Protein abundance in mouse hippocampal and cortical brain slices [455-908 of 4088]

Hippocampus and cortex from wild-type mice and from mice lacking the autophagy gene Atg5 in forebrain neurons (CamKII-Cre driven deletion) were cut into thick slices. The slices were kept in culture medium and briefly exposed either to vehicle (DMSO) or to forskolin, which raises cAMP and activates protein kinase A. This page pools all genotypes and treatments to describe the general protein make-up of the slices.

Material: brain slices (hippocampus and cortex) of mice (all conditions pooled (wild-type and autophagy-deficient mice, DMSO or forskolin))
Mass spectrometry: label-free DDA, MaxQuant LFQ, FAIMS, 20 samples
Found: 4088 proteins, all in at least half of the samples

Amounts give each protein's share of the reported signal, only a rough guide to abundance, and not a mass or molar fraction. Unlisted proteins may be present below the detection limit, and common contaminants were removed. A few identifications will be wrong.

455. Ap1b1	410 ppm
456. Sv2b	410 ppm
457. Pabpc1	410 ppm
458. Cttn	410 ppm
459. Coro1c	410 ppm
460. H4c1	400 ppm
461. Psma1	400 ppm
462. Hadhb	400 ppm
463. Ppfia3	400 ppm
464. Sqstm1	400 ppm
465. Rpsa	400 ppm
466. Cpe	400 ppm
467. Bpnt1	390 ppm
468. Icam5	390 ppm
469. Prkar1a	390 ppm
470. Wasf1	390 ppm
471. Rps3a	390 ppm
472. Actr1b	390 ppm
473. Calb1	390 ppm
474. Negr1	390 ppm
475. Elob	390 ppm
476. Tcp1	390 ppm
477. Iqsec2	390 ppm
478. H1-2	390 ppm
479. Actr2	390 ppm
480. Sptb	390 ppm
481. Tagln3	390 ppm
482. Hnrnpd	380 ppm
483. Cox7c	380 ppm
484. Gpd1	380 ppm
485. Eprs1	380 ppm
486. Ube2o	380 ppm
487. Dlg3	380 ppm
488. Slc17a7	380 ppm
489. Arhgef2	380 ppm
490. Rpl27	380 ppm
491. Plxna4	380 ppm
492. Rasal1	380 ppm
493. Prps1	380 ppm
494. Usp8	380 ppm
495. Dnm3	380 ppm
496. Aldh5a1	370 ppm
497. Tmod2	370 ppm
498. Arhgef18	370 ppm
499. Ndufa4	370 ppm
500. Hnrnph2	370 ppm
501. Pura	370 ppm
502. Nrxn1	370 ppm
503. Cadm2	370 ppm
504. Baiap2	370 ppm
505. Dnaja1	370 ppm
506. Pgm1	370 ppm
507. Rock2	370 ppm
508. Shank3	360 ppm
509. Ift81	360 ppm
510. Sfxn3	360 ppm
511. Anp32a	360 ppm
512. Atp8a1	360 ppm
513. Gng3	360 ppm
514. Ndufa10	350 ppm
515. Mgst3	350 ppm
516. Grm3	350 ppm
517. Rpl3	350 ppm
518. Akr1a1	350 ppm
519. Gsk3b	340 ppm
520. Dpp10	340 ppm
521. Rps7	340 ppm
522. Sh3glb2	340 ppm
523. Ppp2r2a	340 ppm
524. Gdap1l1	340 ppm
525. Ganab	340 ppm
526. Nt5dc3	340 ppm
527. Aldh1l1	340 ppm
528. Pygm	340 ppm
529. Cyb5r3	340 ppm
530. Rpl30	340 ppm
531. Septin9	330 ppm
532. Tpp2	330 ppm
533. Rala	330 ppm
534. Ogt	330 ppm
535. Rab35	330 ppm
536. Letm1	330 ppm
537. Adam22	330 ppm
538. Lasp1	330 ppm
539. Cntnap1	330 ppm
540. Rpl17	330 ppm
541. Ttc7b	330 ppm
542. Ptprd	330 ppm
543. Git1	330 ppm
544. Sfpq	330 ppm
545. Itpka	330 ppm
546. Alg2	330 ppm
547. Rpl7	330 ppm
548. Mtpn	330 ppm
549. Ank3	320 ppm
550. Slc8a2	320 ppm
551. Pafah1b1	320 ppm
552. Mapre3	320 ppm
553. Vim	320 ppm
554. Ndufs8	320 ppm
555. L1cam	320 ppm
556. Slc4a4	320 ppm
557. Eif4a2	320 ppm
558. Gng12	320 ppm
559. Ddb1	310 ppm
560. H1-0	310 ppm
561. Esd	310 ppm
562. Arfgap1	310 ppm
563. Actn2	310 ppm
564. Ncald	310 ppm
565. Rdx	310 ppm
566. Cnrip1	310 ppm
567. Cdc42	310 ppm
568. Rab7a	310 ppm
569. Myl12b	310 ppm
570. Scamp1	310 ppm
571. Napa	310 ppm
572. Sdhb	310 ppm
573. Hnrnpul2	310 ppm
574. Gnas	310 ppm
575. Lmnb2	300 ppm
576. Grin2b	300 ppm
577. Rab10	300 ppm
578. Septin6	300 ppm
579. Slc25a3	300 ppm
580. Anxa7	300 ppm
581. Etfb	300 ppm
582. Cox7a2	300 ppm
583. Shank1	300 ppm
584. Cntnap2	300 ppm
585. Pcdh1	300 ppm
586. Clasp2	300 ppm
587. Alcam	300 ppm
588. Ncl	300 ppm
589. Acsl6	300 ppm
590. Pcca	300 ppm
591. Ppp1r9a	300 ppm
592. Csrp1	300 ppm
593. Gm49804	300 ppm
594. Glo1	290 ppm
595. Psmb1	290 ppm
596. Ctnnd2	290 ppm
597. Dst	290 ppm
598. Pip5k1c	290 ppm
599. Pcp4	290 ppm
600. Rnpep	290 ppm
601. Ppp1cb	290 ppm
602. Thy1	290 ppm
603. Uqcrh	290 ppm
604. Rpn1	290 ppm
605. Gng7	290 ppm
606. Gpr158	290 ppm
607. Sipa1l1	290 ppm
608. Mog	290 ppm
609. Ap3d1	290 ppm
610. Prkce	290 ppm
611. Phyhip	280 ppm
612. Iars2	280 ppm
613. Eif4b	280 ppm
614. Hnrnpm	280 ppm
615. Bdh1	280 ppm
616. Rab1b	280 ppm
617. Sirt2	280 ppm
618. Ndufa6	280 ppm
619. Eea1	280 ppm
620. Ehd3	280 ppm
621. Acadl	280 ppm
622. Dnaja2	280 ppm
623. Glod4	280 ppm
624. Nsfl1c	280 ppm
625. Rps11	280 ppm
626. Nherf1	280 ppm
627. Hsd17b10	280 ppm
628. Gria1	280 ppm
629. Ndufc2	280 ppm
630. Ckap5	280 ppm
631. Oat	270 ppm
632. Pgm2l1	270 ppm
633. Lrpprc	270 ppm
634. Phgdh	270 ppm
635. Shank2	270 ppm
636. Sod1	270 ppm
637. Dgkb	270 ppm
638. Vps26b	270 ppm
639. C2cd2l	270 ppm
640. Vapb	270 ppm
641. Rps18	270 ppm
642. Flot1	270 ppm
643. Actr1a	270 ppm
644. Agl	270 ppm
645. Hprt1	270 ppm
646. Kctd16	270 ppm
647. Kif21a	270 ppm
648. Rgs7	270 ppm
649. Rab3c	270 ppm
650. Rpl6	270 ppm
651. Rhob	270 ppm
652. Ddx5	260 ppm
653. Auh	260 ppm
654. Prkar2a	260 ppm
655. Chchd3	260 ppm
656. Sars1	260 ppm
657. Npm1	260 ppm
658. Tceal5	260 ppm
659. Gpd1l	260 ppm
660. Lta4h	260 ppm
661. Ppm1a	260 ppm
662. Lrrc7	260 ppm
663. Eps15l1	260 ppm
664. Ndufa2	260 ppm
665. Apmap	260 ppm
666. Cplx1	260 ppm
667. Ndrg3	250 ppm
668. Rplp2	250 ppm
669. Vcl	250 ppm
670. Pdcd6ip	250 ppm
671. Ctsd	250 ppm
672. Ndufab1	250 ppm
673. Arrb1	250 ppm
674. Cdc42bpb	250 ppm
675. Pdhx	250 ppm
676. Cacng3	250 ppm
677. Unc13a	250 ppm
678. Ap3m2	250 ppm
679. Ndufb4	250 ppm
680. Ly6h	250 ppm
681. Clip1	250 ppm
682. Me3	250 ppm
683. Cadm4	250 ppm
684. Rpl10/Rpl10l	250 ppm
685. Relch	250 ppm
686. Caskin1	240 ppm
687. Aldh1a1	240 ppm
688. Wdr47	240 ppm
689. Gmfb	240 ppm
690. Ranbp1	240 ppm
691. Rpl5	240 ppm
692. Prkca	240 ppm
693. Syne1	240 ppm
694. Snd1	240 ppm
695. Pea15	240 ppm
696. Phactr1	240 ppm
697. Numbl	240 ppm
698. Cse1l	240 ppm
699. Rbmx	240 ppm
700. Tubb4a	240 ppm
701. Clip2	240 ppm
702. Kras	240 ppm
703. Lonp1	240 ppm
704. St13	240 ppm
705. Htt	240 ppm
706. Psma7	240 ppm
707. Kalrn	240 ppm
708. Dync1i1	240 ppm
709. Pgrmc1	240 ppm
710. Aldh7a1	240 ppm
711. Mapre2	240 ppm
712. Pcmt1	230 ppm
713. Psma3	230 ppm
714. Sbf1	230 ppm
715. Snw1	230 ppm, seen in 19 of 20
716. Hyou1	230 ppm
717. Trim2	230 ppm
718. Wdr37	230 ppm
719. Efhd2	230 ppm
720. Psmd1	230 ppm
721. Stmn1	230 ppm
722. Mgll	230 ppm
723. Cul2	230 ppm
724. Txnl1	230 ppm
725. Arpc4	230 ppm
726. Cmpk1	230 ppm
727. Tprg1l	230 ppm
728. Ndufs7	230 ppm
729. Pin1	230 ppm
730. Pacs1	230 ppm
731. Bcas1	230 ppm
732. Ctsb	230 ppm
733. Acad9	230 ppm
734. Eif3a	230 ppm
735. Slc8a1	230 ppm
736. Sorbs2	230 ppm
737. Myef2	230 ppm
738. Abr	230 ppm
739. Txn	220 ppm
740. Ptprs	220 ppm
741. Cct7	220 ppm
742. Kif2a	220 ppm
743. Gria3	220 ppm
744. Acat2	220 ppm
745. Madd	220 ppm
746. Dmtn	220 ppm
747. Eef1g	220 ppm
748. Chchd6	220 ppm
749. Coro1b	220 ppm
750. Flot2	220 ppm
751. Kif1a	220 ppm
752. Taldo1	220 ppm
753. Cask	220 ppm
754. Mtcl3	220 ppm
755. Cd200	220 ppm
756. Skp1	220 ppm
757. Kgd4	220 ppm
758. Qdpr	220 ppm
759. Bsg	210 ppm
760. Gspt1	210 ppm
761. Apoe	210 ppm
762. Ndufa5	210 ppm
763. Rims1	210 ppm
764. Stxbp5l	210 ppm
765. Rps4x	210 ppm
766. Ppid	210 ppm
767. Gphn	210 ppm
768. Ykt6	210 ppm
769. Dnm2	210 ppm
770. Psma6	210 ppm
771. Cenpv	210 ppm
772. Maob	210 ppm
773. Ak3	210 ppm
774. Prkaca	210 ppm
775. Map1lc3b	210 ppm
776. Ola1	210 ppm
777. Pitpnm2	210 ppm
778. Srsf3	210 ppm
779. Gnaz	210 ppm
780. Ttyh1	210 ppm
781. Ndufb8	210 ppm
782. Uqcr10	210 ppm
783. Psma4	210 ppm
784. Adap1	200 ppm
785. Macroh2a1	200 ppm
786. Aco1	200 ppm
787. Abhd12	200 ppm
788. Tnik	200 ppm
789. Sparcl1	200 ppm
790. Usp7	200 ppm
791. Hebp1	200 ppm
792. Coro2b	200 ppm
793. Agap2	200 ppm
794. Ppm1h	200 ppm
795. Add3	200 ppm
796. Tom1l2	200 ppm
797. Ugp2	200 ppm
798. Kiaa0513	200 ppm
799. Gps1	200 ppm
800. Impa1	200 ppm
801. Ndufa7	200 ppm
802. Pdxp	200 ppm
803. Mfn2	200 ppm
804. Yars1	200 ppm
805. Rap2a	200 ppm
806. Afg3l2	190 ppm
807. Skt	190 ppm
808. Sptbn4	190 ppm
809. Psma5	190 ppm
810. Ppp3cb	190 ppm
811. Tecpr1	190 ppm
812. Hpca	190 ppm
813. Syn3	190 ppm
814. Dlgap4	190 ppm
815. Mtmr1	190 ppm
816. Syngr1	190 ppm
817. Ube2d2/Ube2d3	190 ppm
818. Ptk2b	190 ppm
819. Necap1	190 ppm
820. Gk	190 ppm
821. Akr7a2	190 ppm
822. Huwe1	190 ppm
823. Arpc5l	190 ppm
824. Rapgef2	190 ppm
825. G3bp2	190 ppm
826. Psmd2	190 ppm
827. Rtcb	190 ppm
828. Decr1	190 ppm
829. Arhgap1	190 ppm
830. Khsrp	190 ppm
831. Mtx2	190 ppm
832. Csnk2a2	190 ppm
833. Hagh	190 ppm
834. Psmc3	190 ppm
835. Grm2	190 ppm
836. Hip1r	190 ppm
837. Crip2	190 ppm
838. Cab39	190 ppm
839. Usp14	190 ppm
840. Psmd11	190 ppm
841. Kcna2	180 ppm
842. Frrs1l	180 ppm
843. Srr	180 ppm
844. Iars1	180 ppm
845. Atp5me	180 ppm, seen in 17 of 20
846. Aars1	180 ppm
847. Macroh2a2	180 ppm
848. Pkp4	180 ppm
849. Rapgef4	180 ppm
850. Arhgef7	180 ppm
851. Stxbp5	180 ppm
852. Ubxn6	180 ppm
853. Samm50	180 ppm
854. Rpl7a	180 ppm
855. Ahcy	180 ppm
856. Akap5	180 ppm
857. Purb	180 ppm
858. Ddx1	180 ppm
859. Grm5	180 ppm
860. Ppfia2	180 ppm
861. Cul3	180 ppm
862. Psat1	180 ppm
863. Ndufb11	180 ppm
864. S100b	180 ppm
865. Psmc2	180 ppm
866. Dnpep	180 ppm
867. Trio	180 ppm
868. Ube2v2	180 ppm
869. Echs1	180 ppm
870. Mapre1	180 ppm
871. Snx12	180 ppm
872. Pitpnm1	180 ppm
873. Ndufb9	180 ppm
874. Adcy9	180 ppm
875. Cops5	170 ppm
876. Akr1b10	170 ppm
877. Nlgn2	170 ppm
878. Csde1	170 ppm
879. Mecp2	170 ppm
880. Cops4	170 ppm
881. Ddx6	170 ppm
882. Idh1	170 ppm
883. Cotl1	170 ppm
884. Ppp5c	170 ppm
885. Inpp4a	170 ppm
886. Asap1	170 ppm
887. Calu	170 ppm
888. Ccsap	170 ppm
889. Uchl3	170 ppm
890. Pip4k2c	170 ppm
891. Ass1	170 ppm
892. Naxe	170 ppm
893. Efr3b	170 ppm
894. Rap1a	170 ppm
895. Itpa	170 ppm
896. Rpl32	170 ppm
897. Twf2	170 ppm
898. Prdx4	170 ppm
899. Ndufa12	170 ppm
900. Mthfd1	170 ppm
901. Aldh9a1	170 ppm
902. Lmnb1	170 ppm
903. Rcn2	170 ppm
904. Acaa1a/Acaa1b	170 ppm
905. Rap1gap	170 ppm
906. Dync1i2	170 ppm
907. Gpx4	170 ppm
908. Copa	170 ppm